== At5g64430 (At5g64430), Arabidopsis thaliana ==

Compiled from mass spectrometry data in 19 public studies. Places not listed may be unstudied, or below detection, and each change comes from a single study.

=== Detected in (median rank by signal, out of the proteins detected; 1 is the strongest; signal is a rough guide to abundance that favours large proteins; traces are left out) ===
- leaf epidermis; no. 840 of 3700 (1 study)
- leaf epidermis (Arabidopsis thaliana with Fusarium graminearum); no. 1100 of 3600 (1 study)
- root; no. 2100 of 5200 (2 studies, 1800 to 2400)
- cultured cells; no. 2200 of 5100 (2 studies, 1800 to 2500)
- seedling; no. 2500 of 6200 (4 studies, 2200 to 3500)
- cell suspension culture; no. 2300 of 4800 (1 study)
- whole plant; no. 2400 of 4900 (3 studies, 2300 to 3000)
- leaf; no. 2300 of 3700 (1 study)

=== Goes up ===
- rosette leaves of Arabidopsis thaliana Col-0 plants; combined high light and chilling stress (72 h) vs control conditions, in Col-0: 1.6-fold (n=3)
- leaves of 28-day-old Arabidopsis thaliana plants; pNHP1 line vs wild type: 2.1-fold (n=3)
- leaves of 28-day-old Arabidopsis thaliana plants; pNHP2 line vs wild type: 2.5-fold (n=3)
- seeds of Arabidopsis thaliana accession Cvi-0 vs seeds of Arabidopsis thaliana accession Col-0; Cvi-0 vs Col-0, imbibed seeds, monosomal fraction: 2.6-fold (n=3)
- seeds of Arabidopsis thaliana accession Cvi-0 vs seeds of Arabidopsis thaliana accession Col-0; Cvi-0 vs Col-0, imbibed seeds, polysomal fraction: 2.8-fold (n=3)
- 12-day-old Arabidopsis thaliana seedlings; snap33-1 mutant vs wild type: 1.7-fold (n=3)
- Arabidopsis thaliana plants; nitrogen starvation vs control with nitrogen, in atg7 knockout: 1.6-fold (n=4)

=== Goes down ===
- Arabidopsis thaliana suspension cell cultures; phosphate vs phosphate-starved: 1.7-fold (n=4)
- Arabidopsis thaliana suspension cell cultures; phosphite vs phosphate-starved: 1.9-fold (n=4)

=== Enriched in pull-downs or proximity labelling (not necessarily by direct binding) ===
- transgenic Arabidopsis thaliana seedlings expressing TurboID fusions, grown 16 days on 14N or 15N medium; BIN2-YFP-TurboID vs YFP-YFP-TurboID proximity labeling: 6.7-fold (n=2)

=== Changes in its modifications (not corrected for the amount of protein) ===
- Y6 phosphorylation (AT5G64430): Arabidopsis thaliana suspension cell cultures; phosphite vs phosphate-starved: 2.5-fold lower (n=3)
- Y9 phosphorylation (AT5G64430): Arabidopsis thaliana suspension cell cultures; phosphate vs phosphate-starved: 6.7-fold lower (n=4)